# UBX domain-containing protein 1 (SHP1) in Saccharomyces cerevisiae [P34223]

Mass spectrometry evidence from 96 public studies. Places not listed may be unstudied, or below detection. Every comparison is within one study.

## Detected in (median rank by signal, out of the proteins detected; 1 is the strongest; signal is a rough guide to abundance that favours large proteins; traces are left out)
colonies [no. 520 of 2500 (1 study)]
cultured cells [no. 660 of 3000 (84 studies, middle half 540 to 890)]
meiotic cells [no. 700 of 2600 (1 study)]

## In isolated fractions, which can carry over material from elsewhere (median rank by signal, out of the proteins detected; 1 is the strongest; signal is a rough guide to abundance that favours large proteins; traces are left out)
cultured cells, soluble fraction [no. 510 of 2700 (2 studies, 470 to 550)]
cultured cells, cytosol [no. 660 of 2600 (1 study)]
cultured cells, nucleus [no. 990 of 3300 (1 study)]

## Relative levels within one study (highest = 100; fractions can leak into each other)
fractions of cultured cells: whole 100, ER membranes, Rtn1 immunoisolation 26, crude membranes 21, carbonate-washed membranes 8
fractions of cultured cells: 30 kDa filter retentate 100, 50 kDa filter retentate 98, 100 kDa filter retentate 46
fractions of cultured cells: cytosol 100, 6,000 g pellet 21, 3,000 g pellet 21, 1,000 g pellet 21, down to 78,000 g pellet 2

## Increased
desiccated and rehydrated soluble fraction vs total lysate, in clarified lysate of Saccharomyces cerevisiae BY4742 cells from log-phase culture: 1.7-fold (n=3)
prior heat shock vs no heat shock, 1 h glucose starvation, in haploid Saccharomyces cerevisiae cells grown in SCD medium: 2.1-fold (n=4)
prior heat shock vs no heat shock, 20 h glucose starvation, in haploid Saccharomyces cerevisiae cells grown in SCD medium: 1.8-fold (n=4)
37 °C vs 23 °C in wild type, in mitochondria isolated from Saccharomyces cerevisiae YPH499 cells: 1.6-fold (n=4)

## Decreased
10 mM 3-AT (15 min) vs untreated, monosome fraction, in sucrose gradient fractions of formaldehyde-crosslinked cytoplasmic extracts from Saccharomyces cerevisiae BY4741 cells: 2.5-fold (n=4)

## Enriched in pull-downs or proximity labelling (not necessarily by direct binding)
GFP-Mrp17 pull-down vs GFP alone, in anti-GFP pull-downs from Saccharomyces cerevisiae cells expressing GFP, induced with galactose for 5 h: quantified only in GFP-Mrp17 (n=4)
Pwp2-GFP pull-down vs GFP alone, both with empty vector, in GFP-Trap pull-downs from baker's yeast cells: 2.2-fold (n=4)
Utp18-GFP pull-down vs GFP alone, both with empty vector, in GFP-Trap pull-downs from baker's yeast cells: 9.7-fold (n=4)
Utp18-GFP pull-down vs GFP alone, both with b2-DHFR clogger induced, in GFP-Trap pull-downs from baker's yeast cells: 5.1-fold (n=4)

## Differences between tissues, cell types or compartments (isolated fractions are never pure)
Elo3-isolated ER membranes vs whole cell lysate, in Saccharomyces cerevisiae cells expressing Elo3 bait grown in SCD complete medium: 3.4-fold lower (n=3)
Rtn1-isolated ER membranes vs whole cell lysate, in Saccharomyces cerevisiae cells expressing Rtn1 bait grown in SCD complete medium: 3.2-fold lower (n=3)

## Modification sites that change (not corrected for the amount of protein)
S108 phosphorylation (P34223): starvation vs exponential growth, in Saccharomyces cerevisiae BY4741 cells: 5.3-fold higher (n=2)
S155 phosphorylation (P34223): rim15 deletion vs wild type, both treated with rapamycin for 1 h, in Saccharomyces cerevisiae cells grown in synthetic dextrose complete medium: 2.4-fold lower (n=3)
S155 phosphorylation (P34223): nitrogen starvation vs exponential growth, wild type, in Saccharomyces cerevisiae wild-type cells grown in synthetic dextrose complete medium: 1.7-fold lower (n=6)
S315 phosphorylation (P34223): 8 days of starvation vs exponential growth, both untreated, in Saccharomyces cerevisiae cells grown in SD medium: 2.2-fold lower (n=3)
S322 phosphorylation (P34223): rapamycin for 1 h vs untreated, in npr1 deletion cells, in Saccharomyces cerevisiae cells grown in synthetic dextrose complete medium: 1.6-fold lower (n=3)
S322 phosphorylation (P34223): heat shock vs exponential growth, both untreated, in Saccharomyces cerevisiae cells grown in SD medium: 4.4-fold lower (n=3)
S322 phosphorylation (P34223): starvation vs exponential growth, in Saccharomyces cerevisiae BY4741 cells: 2.6-fold higher (n=2)
S93 phosphorylation (P34223): heat shock vs exponential growth, both untreated, in Saccharomyces cerevisiae cells grown in SD medium: 2.7-fold lower (n=3)
S97 phosphorylation (P34223): heat shock vs exponential growth, both untreated, in Saccharomyces cerevisiae cells grown in SD medium: 1.7-fold lower (n=3)
S97 phosphorylation (P34223): starvation vs exponential growth, in Saccharomyces cerevisiae BY4741 cells: 5.8-fold higher (n=2)
T112 phosphorylation (P34223): nitrogen starvation vs exponential growth, wild type, in Saccharomyces cerevisiae wild-type cells grown in synthetic dextrose complete medium: 1.7-fold higher (n=6)
T331 phosphorylation (P34223): rapamycin for 1 h vs untreated, in npr1 deletion cells, in Saccharomyces cerevisiae cells grown in synthetic dextrose complete medium: 2.3-fold higher (n=3)